Title: Chlorocebus sabaeus G protein subunit beta 1 (GNB1) [A0A0D9S8W7]

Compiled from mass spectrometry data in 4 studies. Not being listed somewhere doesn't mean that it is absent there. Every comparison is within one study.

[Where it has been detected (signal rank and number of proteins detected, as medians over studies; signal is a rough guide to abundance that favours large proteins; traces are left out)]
- COS-7 cells  #540 of 7900 (1 study)
- Vero E6 cells (Chlorocebus sabaeus with Severe acute respiratory syndrome coronavirus 2)  #2100 of 4400 (3 studies, 690 to 3800)
- Vero E6 cells  #2700 of 5100 (2 studies, 1100 to 4200)